# Phaeodactylum tricornutum rpl19 (Large ribosomal subunit protein bL19c)

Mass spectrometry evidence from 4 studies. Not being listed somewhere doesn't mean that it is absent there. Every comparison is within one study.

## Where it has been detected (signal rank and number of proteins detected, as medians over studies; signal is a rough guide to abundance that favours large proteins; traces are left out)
  cultured cells: #360 of 3100 (4 studies, 190 to 2100)
  cultured cells (Phaeodactylum tricornutum with Rhodophyticola sp.): #2200 of 4600 (1 study)
  cultured cells (Phaeodactylum tricornutum with Marinobacter sp.): #2600 of 4300 (1 study)